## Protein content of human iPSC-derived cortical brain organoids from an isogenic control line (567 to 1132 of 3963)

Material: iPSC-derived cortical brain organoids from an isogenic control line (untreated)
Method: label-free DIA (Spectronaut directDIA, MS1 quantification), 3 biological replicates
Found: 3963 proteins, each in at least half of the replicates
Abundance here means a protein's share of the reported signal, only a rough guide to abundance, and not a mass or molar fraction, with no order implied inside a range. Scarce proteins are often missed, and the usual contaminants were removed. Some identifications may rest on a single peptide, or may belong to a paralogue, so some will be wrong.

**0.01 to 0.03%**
AASDHPPT (L-aminoadipate-semialdehyde dehydrogenase-phosphopantetheinyl transferase)
ABCB6 (ATP-binding cassette sub-family B member 6)
ABCD3 (ATP-binding cassette sub-family D member 3)
ABHD10 (Palmitoyl-protein thioesterase ABHD10, mitochondrial)
ACAT1 (Acetyl-CoA acetyltransferase, mitochondrial)
ACAT2 (Acetyl-CoA acetyltransferase, cytosolic)
ACOX1 (Peroxisomal acyl-coenzyme A oxidase 1)
ACP1 (Low molecular weight phosphotyrosine protein phosphatase)
ACP2 (Lysosomal acid phosphatase)
ACTL6A (Actin-like protein 6A)
ACTN4 (Alpha-actinin-4)
ADD2 (Beta-adducin)
AHCYL1 (S-adenosylhomocysteine hydrolase-like protein 1)
AHSA1 (Activator of 90 kDa heat shock protein ATPase homolog 1)
AK3 (GTP:AMP phosphotransferase AK3, mitochondrial)
AK4 (Adenylate kinase 4, mitochondrial)
ALDH3A2 (Aldehyde dehydrogenase family 3 member A2)
ALDH4A1 (Delta-1-pyrroline-5-carboxylate dehydrogenase, mitochondrial)
ALDH5A1 (Succinate-semialdehyde dehydrogenase, mitochondrial)
ALDOC (Fructose-bisphosphate aldolase C)
ALYREF (THO complex subunit 4)
ANP32E (Acidic leucine-rich nuclear phosphoprotein 32 family member E)
ANXA1 (Annexin A1)
ANXA7 (Annexin A7)
AP1G1 (AP-1 complex subunit gamma-1)
AP2A1 (AP-2 complex subunit alpha-1)
AP2M1 (AP-2 complex subunit mu)
AP3D1 (AP-3 complex subunit delta-1)
ARCN1 (Coatomer subunit delta)
ARF6 (ADP-ribosylation factor 6)
ARHGAP1 (Rho GTPase-activating protein 1)
ARL1 (ADP-ribosylation factor-like protein 1)
ARL2 (ADP-ribosylation factor-like protein 2)
ARL6IP1 (ADP-ribosylation factor-like protein 6-interacting protein 1)
ARL6IP5 (PRA1 family protein 3)
ARL8A (ADP-ribosylation factor-like protein 8A)
ARL8B (ADP-ribosylation factor-like protein 8B)
ARPC5 (Actin-related protein 2/3 complex subunit 5)
ARPC5L (Actin-related protein 2/3 complex subunit 5-like protein)
ATIC (Bifunctional purine biosynthesis protein ATIC)
ATL1 (Atlastin-1)
ATL2 (Atlastin-2)
ATP1A1 (Sodium/potassium-transporting ATPase subunit alpha-1)
ATP1B2 (Sodium/potassium-transporting ATPase subunit beta-2)
ATP1B3 (Sodium/potassium-transporting ATPase subunit beta-3)
ATP2B1 (Plasma membrane calcium-transporting ATPase 1)
ATP5ME (ATP synthase F(0) complex subunit e, mitochondrial)
ATP5MG (ATP synthase F(0) complex subunit g, mitochondrial)
ATP5MJ (ATP synthase F(0) complex subunit j, mitochondrial)
ATP5MK (ATP synthase F(0) complex subunit k, mitochondrial)
ATP6AP1 (V-type proton ATPase subunit S1)
ATP6V0D1 (V-type proton ATPase subunit d 1)
ATP6V1A (V-type proton ATPase catalytic subunit A)
ATP6V1B2 (V-type proton ATPase subunit B, brain isoform)
ATXN10 (Ataxin-10)
BASP1 (Brain acid soluble protein 1)
BDH2 (Dehydrogenase/reductase SDR family member 6)
BNC2 (Zinc finger protein basonuclin-2)
BOLA2 (BolA-like protein 2)
BROX (BRO1 domain-containing protein BROX)
BSCL2 (Seipin)
BZW1 (eIF5-mimic protein 2)
BZW2 (eIF5-mimic protein 1)
C1QBP (Complement component 1 Q subcomponent-binding protein, mitochondrial)
CA8 (Carbonic anhydrase-related protein)
CACYBP (Calcyclin-binding protein)
CALB1 (Calbindin)
CALU (Calumenin)
CAMK2B (Calcium/calmodulin-dependent protein kinase type II subunit beta)
CAP2 (Adenylyl cyclase-associated protein 2)
CAPN2 (Calpain-2 catalytic subunit)
CAPNS1 (Calpain small subunit 1)
CAPZA2 (F-actin-capping protein subunit alpha-2)
CARS1 (Cysteine--tRNA ligase, cytoplasmic)
CAT (Catalase)
CBR1 (Carbonyl reductase [NADPH] 1)
CBX1 (Chromobox protein homolog 1)
CBX3 (Chromobox protein homolog 3)
CBX5 (Chromobox protein homolog 5)
CC2D2B (Protein CC2D2B)
CCAR2 (Cell cycle and apoptosis regulator protein 2)
CD200 (OX-2 membrane glycoprotein)
CD63 (CD63 antigen)
CDC37 (Hsp90 co-chaperone Cdc37)
CENPV (Centromere protein V)
CEP170 (Centrosomal protein of 170 kDa)
CFB (Complement factor B)
CHD4 (Chromodomain-helicase-DNA-binding protein 4)
CHGA (Chromogranin-A)
CISD2 (CDGSH iron-sulfur domain-containing protein 2)
CKAP5 (Cytoskeleton-associated protein 5)
CMPK1 (UMP-CMP kinase)
CNIH4 (Protein cornichon homolog 4)
CNP (2',3'-cyclic-nucleotide 3'-phosphodiesterase)
CNRIP1 (CB1 cannabinoid receptor-interacting protein 1)
CNTN1 (Contactin-1)
COPA (Coatomer subunit alpha)
COPB1 (Coatomer subunit beta)
COPB2 (Coatomer subunit beta')
COPE (Coatomer subunit epsilon)
COPG2 (Coatomer subunit gamma-2)
COPS5 (COP9 signalosome complex subunit 5)
COPS6 (COP9 signalosome complex subunit 6)
COX5B (Cytochrome c oxidase subunit 5B, mitochondrial)
CPNE1 (Copine-1)
CPNE3 (Copine-3)
CPSF6 (Cleavage and polyadenylation specificity factor subunit 6)
CRABP2 (Cellular retinoic acid-binding protein 2)
CRK (Adapter molecule crk)
CRKL (Crk-like protein)
CSNK2A2 (Casein kinase II subunit alpha')
CSNK2B (Casein kinase II subunit beta)
CTBP1 (C-terminal-binding protein 1)
CTBP2 (C-terminal-binding protein 2)
CTNNA1 (Catenin alpha-1)
CTNNB1 (Catenin beta-1)
CTSB (Cathepsin B)
CYB5B (Cytochrome b5 type B)
CYC1 (Cytochrome c1, heme protein, mitochondrial)
CYFIP2 (Cytoplasmic FMR1-interacting protein 2)
DAD1 (Dolichyl-diphosphooligosaccharide--protein glycosyltransferase subunit DAD1)
DCLK2 (Serine/threonine-protein kinase DCLK2)
DCTN1 (Dynactin subunit 1)
DCTN2 (Dynactin subunit 2)
DCTN3 (Dynactin subunit 3)
DDB1 (DNA damage-binding protein 1)
DDX19B (ATP-dependent RNA helicase DDX19B)
DDX23 (Probable ATP-dependent RNA helicase DDX23)
DECR1 (2,4-dienoyl-CoA reductase [(3E)-enoyl-CoA-producing], mitochondrial)
DEK (Protein DEK)
DHRS7 (Dehydrogenase/reductase SDR family member 7)
DIS3L2 (DIS3-like exonuclease 2)
DLAT (Dihydrolipoyllysine-residue acetyltransferase component of pyruvate dehydrogenase complex, mitochondrial)
DLD (Dihydrolipoyl dehydrogenase, mitochondrial)
DNAJA1 (DnaJ homolog subfamily A member 1)
DNAJB11 (DnaJ homolog subfamily B member 11)
DNAJC11 (DnaJ homolog subfamily C member 11)
DNM1L (Dynamin-1-like protein)
DNM2 (Dynamin-2)
DPP3 (Dipeptidyl peptidase 3)
DYNLRB1 (Dynein light chain roadblock-type 1)
EBP (3-beta-hydroxysteroid-Delta(8),Delta(7)-isomerase)
EIF1B/EIF1 (Eukaryotic translation initiation factor 1b)
EIF2S1 (Eukaryotic translation initiation factor 2 subunit 1)
EIF2S3 (Eukaryotic translation initiation factor 2 subunit 3)
EIF3B (Eukaryotic translation initiation factor 3 subunit B)
EIF3C (Eukaryotic translation initiation factor 3 subunit C)
EIF3F (Eukaryotic translation initiation factor 3 subunit F)
EIF3I (Eukaryotic translation initiation factor 3 subunit I)
EIF3K (Eukaryotic translation initiation factor 3 subunit K)
EIF4G2 (Eukaryotic translation initiation factor 4 gamma 2)
EIF6 (Eukaryotic translation initiation factor 6)
ELAVL2 (ELAV-like protein 2)
ELOC (Elongin-C)
EMC1 (ER membrane protein complex subunit 1)
EPB41 (Protein 4.1)
EPB41L1 (Band 4.1-like protein 1)
EPM2AIP1 (EPM2A-interacting protein 1)
EPRS1 (Bifunctional glutamate/proline--tRNA ligase)
ERLIN2 (Erlin-2)
ERO1A (ERO1-like protein alpha)
ERP44 (Endoplasmic reticulum resident protein 44)
ETFA (Electron transfer flavoprotein subunit alpha, mitochondrial)
ETFB (Electron transfer flavoprotein subunit beta)
EWSR1 (RNA-binding protein EWS)
EZR (Ezrin)
FAM162A (Protein FAM162A)
FAM98B (Protein FAM98B)
FARP1 (FERM, ARHGEF and pleckstrin domain-containing protein 1)
FARSA (Phenylalanine--tRNA ligase alpha subunit)
FARSB (Phenylalanine--tRNA ligase beta subunit)
FASN (Fatty acid synthase)
FAU (Ubiquitin-like FUBI-ribosomal protein eS30 fusion protein)
FBL (rRNA 2'-O-methyltransferase fibrillarin)
FDPS (Farnesyl pyrophosphate synthase)
FH (Fumarate hydratase, mitochondrial)
FHL1 (Four and a half LIM domains protein 1)
FKBP1A (Peptidyl-prolyl cis-trans isomerase FKBP1A)
FKBP3 (Peptidyl-prolyl cis-trans isomerase FKBP3)
FUBP3 (Far upstream element-binding protein 3)
FXR2 (RNA-binding protein FXR2)
FXYD6 (FXYD domain-containing ion transport regulator 6)
GAA (Lysosomal alpha-glucosidase)
GALC (Galactocerebrosidase)
GART (Trifunctional purine biosynthetic protein adenosine-3)
GATD3 (Glutamine amidotransferase-like class 1 domain-containing protein 3, mitochondrial)
GATM (Glycine amidinotransferase, mitochondrial)
GCSH (Glycine cleavage system H protein, mitochondrial)
GDAP1 (Ganglioside-induced differentiation-associated protein 1)
GIT1 (ARF GTPase-activating protein GIT1)
GLDC (Glycine dehydrogenase (decarboxylating), mitochondrial)
GLG1 (Golgi apparatus protein 1)
GMFB (Glia maturation factor beta)
GMPS (GMP synthase [glutamine-hydrolyzing])
GNA11 (Guanine nucleotide-binding protein subunit alpha-11)
GNG2 (Guanine nucleotide-binding protein G(I)/G(S)/G(O) subunit gamma-2)
GNL1 (Guanine nucleotide-binding protein-like 1)
GNPDA1 (Glucosamine-6-phosphate deaminase 1)
GNS (N-acetylglucosamine-6-sulfatase)
GOT1 (Aspartate aminotransferase, cytoplasmic)
GPC1 (Glypican-1)
GPC2 (Glypican-2)
GPC4 (Glypican-4)
GPHN (Gephyrin)
GPS1 (COP9 signalosome complex subunit 1)
GPX1 (Glutathione peroxidase 1)
GPX4 (Phospholipid hydroperoxide glutathione peroxidase GPX4)
GRIK1 (Glutamate receptor ionotropic, kainate 1)
GSK3A (Glycogen synthase kinase-3 alpha)
GSK3B (Glycogen synthase kinase-3 beta)
GSPT2 (Eukaryotic peptide chain release factor GTP-binding subunit ERF3B)
GSTM2 (Glutathione S-transferase Mu 2)
GSTM3 (Glutathione S-transferase Mu 3)
GTF2I (General transcription factor II-I)
H1-1 (Histone H1.1)
HADHA (Trifunctional enzyme subunit alpha, mitochondrial)
HADHB (Trifunctional enzyme subunit beta, mitochondrial)
HDAC1 (Histone deacetylase 1)
HDAC2 (Histone deacetylase 2)
HDGF (Hepatoma-derived growth factor)
HDGFL3 (Hepatoma-derived growth factor-related protein 3)
HMGB2 (High mobility group protein B2)
HMGCS1 (Hydroxymethylglutaryl-CoA synthase, cytoplasmic)
HNRNPA0 (Heterogeneous nuclear ribonucleoprotein A0)
HNRNPAB (Heterogeneous nuclear ribonucleoprotein A/B)
HNRNPF (Heterogeneous nuclear ribonucleoprotein F)
HNRNPH2 (Heterogeneous nuclear ribonucleoprotein H2)
HNRNPLL (Heterogeneous nuclear ribonucleoprotein L-like)
HNRNPUL1 (Heterogeneous nuclear ribonucleoprotein U-like protein 1)
HPCAL1 (Hippocalcin-like protein 1)
HSDL1 (Inactive hydroxysteroid dehydrogenase-like protein 1)
HSPH1 (Heat shock protein 105 kDa)
HUWE1 (E3 ubiquitin-protein ligase HUWE1)
IARS1 (Isoleucine--tRNA ligase, cytoplasmic)
IFITM1/IFITM3/IFITM2 (Interferon-induced transmembrane protein 1)
IGF2BP1 (Insulin-like growth factor 2 mRNA-binding protein 1)
IGF2BP2 (Insulin-like growth factor 2 mRNA-binding protein 2)
IL1RAPL1 (Interleukin-1 receptor accessory protein-like 1)
IMPDH2 (Inosine-5'-monophosphate dehydrogenase 2)
INPP5F (Phosphatidylinositide phosphatase SAC2)
IPO7 (Importin-7)
IRGQ (Immunity-related GTPase family Q protein)
IST1 (IST1 homolog)
KARS1 (Lysine--tRNA ligase)
KBTBD11 (Kelch repeat and BTB domain-containing protein 11)
KHSRP (Far upstream element-binding protein 2)
KIDINS220 (Kinase D-interacting substrate of 220 kDa)
KIF2A (Kinesin-like protein KIF2A)
KIF5B (Kinesin-1 heavy chain)
KPNA6 (Importin subunit alpha-7)
KRAS (GTPase KRas)
KRT8 (Keratin, type II cytoskeletal 8)
LAMP1 (Lysosome-associated membrane glycoprotein 1)
LAMTOR1 (Ragulator complex protein LAMTOR1)
LANCL1 (Glutathione S-transferase LANCL1)
LANCL2 (LanC-like protein 2)
LARS1 (Leucine--tRNA ligase, cytoplasmic)
LASP1 (LIM and SH3 domain protein 1)
LETM1 (Mitochondrial proton/calcium exchanger protein)
LGALS1 (Galectin-1)
LLGL1 (Lethal(2) giant larvae protein homolog 1)
LMNA (Prelamin-A/C)
LONP1 (Lon protease homolog, mitochondrial)
LRPPRC (Leucine-rich PPR motif-containing protein, mitochondrial)
LRRC59 (Leucine-rich repeat-containing protein 59)
LSM3 (U6 snRNA-associated Sm-like protein LSm3)
LSM4 (U6 snRNA-associated Sm-like protein LSm4)
LYPLA2 (Acyl-protein thioesterase 2)
MAGOHB (Protein mago nashi homolog 2)
MAP1A (Microtubule-associated protein 1A)
MAP1LC3A (Microtubule-associated protein 1 light chain 3 alpha)
MAP1S (Microtubule-associated protein 1S)
MAP4K4 (Mitogen-activated protein kinase kinase kinase kinase 4)
MAP7D1 (MAP7 domain-containing protein 1)
MAPK3 (Mitogen-activated protein kinase 3)
MAPRE2 (Microtubule-associated protein RP/EB family member 2)
MARS1 (Methionine--tRNA ligase, cytoplasmic)
MAT2A (S-adenosylmethionine synthase isoform type-2)
MAT2B (Methionine adenosyltransferase 2 subunit beta)
MBOAT7 (Membrane-bound acylglycerophosphatidylinositol O-acyltransferase MBOAT7)
ME2 (NAD-dependent malic enzyme, mitochondrial)
MESD (LRP chaperone MESD)
MEST (Mesoderm-specific transcript homolog protein)
MGST1 (Microsomal glutathione S-transferase 1)
MOGS (Mannosyl-oligosaccharide glucosidase)
MPDU1 (Mannose-P-dolichol utilization defect 1 protein)
MRPL22 (Large ribosomal subunit protein uL22m)
MRPL23 (Large ribosomal subunit protein uL23m)
MSI1 (RNA-binding protein Musashi homolog 1)
MT-CO2 (Cytochrome c oxidase subunit 2)
MTCH1 (Mitochondrial carrier homolog 1)
MTCH2 (Mitochondrial carrier homolog 2)
MYG1 (MYG1 exonuclease)
MYL6 (Myosin light polypeptide 6)
NAA15 (N-alpha-acetyltransferase 15, NatA auxiliary subunit)
NACA (Nascent polypeptide-associated complex subunit alpha, muscle-specific form)
NAPA (Alpha-soluble NSF attachment protein)
NASP (Nuclear autoantigenic sperm protein)
NBAS (NBAS subunit of NRZ tethering complex)
NCKAP1 (Nck-associated protein 1)
NDUFA13 (NADH dehydrogenase [ubiquinone] 1 alpha subcomplex subunit 13)
NDUFB11 (NADH dehydrogenase [ubiquinone] 1 beta subcomplex subunit 11, mitochondrial)
NDUFS1 (NADH-ubiquinone oxidoreductase 75 kDa subunit, mitochondrial)
NDUFS2 (NADH dehydrogenase [ubiquinone] iron-sulfur protein 2, mitochondrial)
NDUFS8 (NADH dehydrogenase [ubiquinone] iron-sulfur protein 8, mitochondrial)
NDUFV1 (NADH dehydrogenase [ubiquinone] flavoprotein 1, mitochondrial)
NEDD8 (Ubiquitin-like protein NEDD8)
NEK9 (Serine/threonine-protein kinase Nek9)
NHLH2 (Helix-loop-helix protein 2)
NIPSNAP2 (Protein NipSnap homolog 2)
NIT1 (Deaminated glutathione amidase)
NOP58 (Nucleolar protein 58)
NSFL1C (NSFL1 cofactor p47)
NUDC (Nuclear migration protein nudC)
NUDT11 (Diphosphoinositol polyphosphate phosphohydrolase 3-beta)
NUDT3 (Diphosphoinositol polyphosphate phosphohydrolase 1)
NUP54 (Nucleoporin p54)
OPA1 (Dynamin-like GTPase OPA1, mitochondrial)
OTUD6B (Deubiquitinase OTUD6B)
P4HA1 (Prolyl 4-hydroxylase subunit alpha-1)
PABPC4 (Polyadenylate-binding protein 4)
PABPN1 (Polyadenylate-binding protein 2)
PACS1 (Phosphofurin acidic cluster sorting protein 1)
PADI2 (Protein-arginine deiminase type-2)
PAF1 (RNA polymerase II-associated factor 1 homolog)
PAK2 (Serine/threonine-protein kinase PAK 2)
PCMT1 (Protein-L-isoaspartate(D-aspartate) O-methyltransferase)
PCNA (Proliferating cell nuclear antigen)
PDCD6 (Programmed cell death protein 6)
PDCD6IP (Programmed cell death 6-interacting protein)
PDHA1 (Pyruvate dehydrogenase E1 component subunit alpha, somatic form, mitochondrial)
PDHB (Pyruvate dehydrogenase E1 component subunit beta, mitochondrial)
PDXP (Chronophin)
PGM1 (Phosphoglucomutase-1)
PGM2L1 (Glucose 1,6-bisphosphate synthase)
PGRMC2 (Membrane-associated progesterone receptor component 2)
PGS1 (CDP-diacylglycerol--glycerol-3-phosphate 3-phosphatidyltransferase, mitochondrial)
PHYHIPL (Phytanoyl-CoA hydroxylase-interacting protein-like)
PIP4K2B (Phosphatidylinositol 5-phosphate 4-kinase type-2 beta)
PITHD1 (PITH domain-containing protein 1)
PITPNA (Phosphatidylinositol transfer protein alpha isoform)
PLCH1 (1-phosphatidylinositol 4,5-bisphosphate phosphodiesterase eta-1)
PLD3 (5'-3' exonuclease PLD3)
PLEC (Plectin)
PLIN3 (Perilipin-3)
PLOD3 (Multifunctional procollagen lysine hydroxylase and glycosyltransferase LH3)
PMVK (Phosphomevalonate kinase)
POFUT1 (GDP-fucose protein O-fucosyltransferase 1)
PPA1 (Inorganic pyrophosphatase)
PPA2 (Inorganic pyrophosphatase 2, mitochondrial)
PPP1CB (Serine/threonine-protein phosphatase PP1-beta catalytic subunit)
PPP1R7 (Protein phosphatase 1 regulatory subunit 7)
PPP2R2A (Serine/threonine-protein phosphatase 2A 55 kDa regulatory subunit B alpha isoform)
PPP2R5D (Serine/threonine-protein phosphatase 2A 56 kDa regulatory subunit delta isoform)
PPP3CB (Serine/threonine-protein phosphatase 2B catalytic subunit beta isoform)
PPP5C (Serine/threonine-protein phosphatase 5)
PREX1 (Phosphatidylinositol 3,4,5-trisphosphate-dependent Rac exchanger 1 protein)
PRKAR2A (cAMP-dependent protein kinase type II-alpha regulatory subunit)
PRKCA (Protein kinase C alpha type)
PRKCSH (Glucosidase 2 subunit beta)
PRKRA (Interferon-inducible double-stranded RNA-dependent protein kinase activator A)
PRMT1 (Protein arginine N-methyltransferase 1)
PRMT5 (Protein arginine N-methyltransferase 5)
PRPF40A (Pre-mRNA-processing factor 40 homolog A)
PRPF8 (Pre-mRNA-processing-splicing factor 8)
PRPS1 (Ribose-phosphate pyrophosphokinase 1)
PRXL2A (Peroxiredoxin-like 2A)
PSAP (Prosaposin)
PSMA2 (Proteasome subunit alpha type-2)
PSMB1 (Proteasome subunit beta type-1)
PSMB3 (Proteasome subunit beta type-3)
PSMB4 (Proteasome subunit beta type-4)
PSMB5 (Proteasome subunit beta type-5)
PSMB6 (Proteasome subunit beta type-6)
PSMB7 (Proteasome subunit beta type-7)
PSMC5 (26S proteasome regulatory subunit 8)
PSMC6 (26S proteasome regulatory subunit 10B)
PSMD1 (26S proteasome non-ATPase regulatory subunit 1)
PSMD10 (26S proteasome non-ATPase regulatory subunit 10)
PSMD12 (26S proteasome non-ATPase regulatory subunit 12)
PSMD4 (26S proteasome non-ATPase regulatory subunit 4)
PSMD6 (26S proteasome non-ATPase regulatory subunit 6)
PSME1 (Proteasome activator complex subunit 1)
PSPC1 (Paraspeckle component 1)
PSPH (Phosphoserine phosphatase)
PTK2 (Focal adhesion kinase 1)
PTMS (Parathymosin)
PTN (Pleiotrophin)
PTPN11 (Tyrosine-protein phosphatase non-receptor type 11)
PYCR1 (Pyrroline-5-carboxylate reductase 1, mitochondrial)
QDPR (Dihydropteridine reductase)
RAB10 (Ras-related protein Rab-10)
RAB13 (Ras-related protein Rab-13)
RAB1A (Ras-related protein Rab-1A)
RAB21 (Ras-related protein Rab-21)
RAB22A (Ras-related protein Rab-22A)
RAB3A (Ras-related protein Rab-3A)
RAB5A (Ras-related protein Rab-5A)
RAB6B (Ras-related protein Rab-6B)
RAP1A (Ras-related protein Rap-1A)
RAP1GDS1 (Rap1 GTPase-GDP dissociation stimulator 1)
RARS1 (Arginine--tRNA ligase, cytoplasmic)
RBBP4 (Histone-binding protein RBBP4)
RBBP9 (Serine hydrolase RBBP9)
RBM14 (RNA-binding protein 14)
RBM4B (RNA-binding protein 4B)
RCC2 (Protein RCC2)
RCN1 (Reticulocalbin-1)
RECQL (ATP-dependent DNA helicase Q1)
REEP2 (Receptor expression-enhancing protein 2)
REM2 (GTP-binding protein REM 2)
RFTN1 (Raftlin)
RHEB (GTP-binding protein Rheb)
RHOB (Rho-related GTP-binding protein RhoB)
RNPS1 (RNA-binding protein with serine-rich domain 1)
RPA1 (Replication protein A 70 kDa DNA-binding subunit)
RPL10 (Large ribosomal subunit protein uL16)
RPL13A (Large ribosomal subunit protein uL13)
RPL19 (Large ribosomal subunit protein eL19)
RPL21 (Large ribosomal subunit protein eL21)
RPL31 (Large ribosomal subunit protein eL31)
RPL35 (Large ribosomal subunit protein uL29)
RPL36 (Large ribosomal subunit protein eL36)
RPL37A (Large ribosomal subunit protein eL43)
RPL38 (Large ribosomal subunit protein eL38)
RPLP2 (Large ribosomal subunit protein P2)
RPS10 (Small ribosomal subunit protein eS10)
RPS11 (Small ribosomal subunit protein uS17)
RPS12 (Small ribosomal subunit protein eS12)
RPS19 (Small ribosomal subunit protein eS19)
RPS24 (Small ribosomal subunit protein eS24)
RPS26/RPS26P11 (Small ribosomal subunit protein eS26)
RPS27 (Small ribosomal subunit protein eS27)
RPS27L (Ribosomal protein eS27-like)
RRAGA (Ras-related GTP-binding protein A)
RRAGC (Ras-related GTP-binding protein C)
RRM1 (Ribonucleoside-diphosphate reductase large subunit)
SAE1 (SUMO-activating enzyme subunit 1)
SAP18 (Histone deacetylase complex subunit SAP18)
SCAMP5 (Secretory carrier-associated membrane protein 5)
SDHA (Succinate dehydrogenase [ubiquinone] flavoprotein subunit, mitochondrial)
SEC31A (Protein transport protein Sec31A)
SEC61B (Protein transport protein Sec61 subunit beta)
SEC62 (Translocation protein SEC62)
SEPTIN5 (Septin-5)
SEPTIN6 (Septin-6)
SERPINA3 (Alpha-1-antichymotrypsin)
SF3A1 (Splicing factor 3A subunit 1)
SF3A3 (Splicing factor 3A subunit 3)
SF3B1 (Splicing factor 3B subunit 1)
SF3B3 (Splicing factor 3B subunit 3)
SFXN3 (Sideroflexin-3)
SH3BGRL (Adapter SH3BGRL)
SH3BGRL3 (SH3 domain-binding glutamic acid-rich-like protein 3)
SH3GL2 (Endophilin-A1)
SIAE (Sialate O-acetylesterase)
SKP1 (S-phase kinase-associated protein 1)
SLC1A3 (Excitatory amino acid transporter 1)
SLC25A12 (Electrogenic aspartate/glutamate antiporter SLC25A12, mitochondrial)
SLC25A18 (Mitochondrial glutamate carrier 2)
SLC25A24 (Mitochondrial adenyl nucleotide antiporter SLC25A24)
SLC25A6 (ADP/ATP translocase 3)
SLC3A2 (Amino acid transporter heavy chain SLC3A2)
SLC44A2 (Choline transporter-like protein 2)
SMARCA5 (SWI/SNF-related matrix-associated actin-dependent regulator of chromatin subfamily A member 5)
SMARCC2 (SWI/SNF complex subunit SMARCC2)
SMS (Spermine synthase)
SMURF1 (E3 ubiquitin-protein ligase SMURF1)
SND1 (Staphylococcal nuclease domain-containing protein 1)
SNRNP200 (U5 small nuclear ribonucleoprotein 200 kDa helicase)
SNRNP70 (U1 small nuclear ribonucleoprotein 70 kDa)
SNRPGP15/SNRPG (Putative small nuclear ribonucleoprotein G-like protein 15)
SNU13 (NHP2-like protein 1)
SNX12 (Sorting nexin-12)
SNX3 (Sorting nexin-3)
SORCS2 (VPS10 domain-containing receptor SorCS2)
SPCS2 (Signal peptidase complex subunit 2)
SRI (Sorcin)
SRM (Spermidine synthase)
SRP14 (Signal recognition particle 14 kDa protein)
SRRT (Serrate RNA effector molecule homolog)
SRSF10 (Serine/arginine-rich splicing factor 10)
SRSF2 (Serine/arginine-rich splicing factor 2)
SRSF5 (Serine/arginine-rich splicing factor 5)
SRSF9 (Serine/arginine-rich splicing factor 9)
SSBP1 (Single-stranded DNA-binding protein, mitochondrial)
SSR4 (Translocon-associated protein subunit delta)
STOML2 (Stomatin-like protein 2, mitochondrial)
STRAP (Serine-threonine kinase receptor-associated protein)
STT3A (Dolichyl-diphosphooligosaccharide--protein glycosyltransferase subunit STT3A)
STX1B (Syntaxin-1B)
SUCLA2 (Succinate--CoA ligase [ADP-forming] subunit beta, mitochondrial)
SUPT16H (FACT complex subunit SPT16)
SUPT6H (Transcription elongation factor SPT6)
TAGLN2 (Transgelin-2)
TARDBP (TAR DNA-binding protein 43)
TBCA (Tubulin-specific chaperone A)
TBCD (Tubulin-specific chaperone D)
TFAM (Transcription factor A, mitochondrial)
TFG (Protein TFG)
THYN1 (Thymocyte nuclear protein 1)
TIPRL (TIP41-like protein)
TM9SF4 (Transmembrane 9 superfamily member 4)
TMED4 (Transmembrane emp24 domain-containing protein 4)
TMED9 (Transmembrane emp24 domain-containing protein 9)
TMEM167A (Protein kish-A)
TMEM205 (Transmembrane protein 205)
TMEM256 (Transmembrane protein 256)
TMSB4X (Thymosin beta-4)
TMX1 (Thioredoxin-related transmembrane protein 1)
TNC (Tenascin)
TNPO1 (Transportin-1)
TNPO2 (Transportin-2)
TOMM20 (Mitochondrial import receptor subunit TOM20 homolog)
TOMM22 (Mitochondrial import receptor subunit TOM22 homolog)
TOMM40 (Mitochondrial import receptor subunit TOM40 homolog)
TOMM70 (Mitochondrial import receptor subunit TOM70)
TOP1 (DNA topoisomerase 1)
TOP2A (DNA topoisomerase 2-alpha)
TOP2B (DNA topoisomerase 2-beta)
TP53BP1 (TP53-binding protein 1)
TPM1 (Tropomyosin alpha-1 chain)
TPM4 (Tropomyosin alpha-4 chain)
TPP1 (Tripeptidyl-peptidase 1)
TRA2B (Transformer-2 protein homolog beta)
TRIM2 (Tripartite motif-containing protein 2)
TRIQK (Triple QxxK/R motif-containing protein)
TRMT10C (tRNA methyltransferase 10 homolog C)
TTN (Titin)
TTYH3 (Protein tweety homolog 3)
TUBA3C/TUBA3D (Tubulin alpha-3C chain)
TXNDC17 (Thioredoxin domain-containing protein 17)
U2AF1L4 (Splicing factor U2AF 26 kDa subunit)
UBA2 (SUMO-activating enzyme subunit 2)
UBA6 (Ubiquitin-like modifier-activating enzyme 6)
UBE2D1/UBE2D4 (Ubiquitin-conjugating enzyme E2 D1)
UBE2D3 (Ubiquitin-conjugating enzyme E2 D3)
UBE2K (Ubiquitin-conjugating enzyme E2 K)
UBE2L3 (Ubiquitin-conjugating enzyme E2 L3)
UBE2M (NEDD8-conjugating enzyme Ubc12)
UGDH (UDP-glucose 6-dehydrogenase)
UGGT1 (UDP-glucose:glycoprotein glucosyltransferase 1)
UGP2 (UTP--glucose-1-phosphate uridylyltransferase)
UNC119B (Protein unc-119 homolog B)
UPF1 (Regulator of nonsense transcripts 1)
UQCR10 (Cytochrome b-c1 complex subunit 9)
UQCRFS1 (Cytochrome b-c1 complex subunit Rieske, mitochondrial)
USO1 (General vesicular transport factor p115)
USP14 (Ubiquitin carboxyl-terminal hydrolase 14)
VAMP2 (Vesicle-associated membrane protein 2)
VAPA (Vesicle-associated membrane protein-associated protein A)
VAPB (Vesicle-associated membrane protein-associated protein B/C)
VCAN (Versican core protein)
VCL (Vinculin)
VPS13A (Intermembrane lipid transfer protein VPS13A)
VPS25 (Vacuolar protein-sorting-associated protein 25)
VPS28 (Vacuolar protein sorting-associated protein 28 homolog)
VPS29 (Vacuolar protein sorting-associated protein 29)
VTA1 (Vacuolar protein sorting-associated protein VTA1 homolog)
WARS1 (Tryptophan--tRNA ligase, cytoplasmic)
WDR45B (WD repeat domain phosphoinositide-interacting protein 3)
XPNPEP1 (Xaa-Pro aminopeptidase 1)
XPO1 (Exportin-1)
YES1 (Tyrosine-protein kinase Yes)
ZFR (Zinc finger RNA-binding protein)
ZNF512 (Zinc finger protein 512)